# SH3 domain-containing protein 3 (SH3P3) in Arabidopsis thaliana

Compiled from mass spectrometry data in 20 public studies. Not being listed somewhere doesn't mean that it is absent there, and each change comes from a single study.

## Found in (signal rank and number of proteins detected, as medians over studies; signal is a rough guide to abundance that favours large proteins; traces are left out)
whole plant [no. 2700 of 10000 (1 study)]
cell suspension culture [no. 2500 of 4800 (1 study)]
seedling [no. 2700 of 5000 (10 studies, middle half 2300 to 3100)]
leaf [no. 2300 of 3600 (2 studies, 1900 to 2700)]
root [no. 3700 of 7600 (3 studies, 2900 to 3700)]
seed [no. 5400 of 7800 (1 study)]

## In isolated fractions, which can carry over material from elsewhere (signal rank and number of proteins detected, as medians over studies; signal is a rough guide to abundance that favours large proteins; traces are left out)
cultured cells, clathrin-coated vesicles [no. 300 of 3400 (1 study)]

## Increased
seeds of Arabidopsis thaliana accession Col-0; imbibed (48 h) vs freshly harvested seeds, polysomal fraction: 4.8× (n=3)

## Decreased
seeds of Arabidopsis thaliana accession Cvi-0 vs seeds of Arabidopsis thaliana accession Col-0; Cvi-0 vs Col-0, imbibed seeds, polysomal fraction: 3.2× (n=3)
whole seedlings of Arabidopsis thaliana Col-0 grown 3 days in the dark; 72 h white light vs 0 h (etiolated): 1.7× (n=3)

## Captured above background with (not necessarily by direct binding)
anti-GFP pull-downs from nuclear extracts of induced inflorescences of Arabidopsis thaliana pSPL:SPL-GFP pAP1:AP1-GR ap1 cal plants at 9 days after induction vs nuclear extracts of induced inflorescences of Arabidopsis thaliana pSPL:SPL-GFP pAP1:AP1-GR ap1 cal plants at 9 days after induction; SPL-GFP anti-GFP pull-down vs input: 5× (n=4)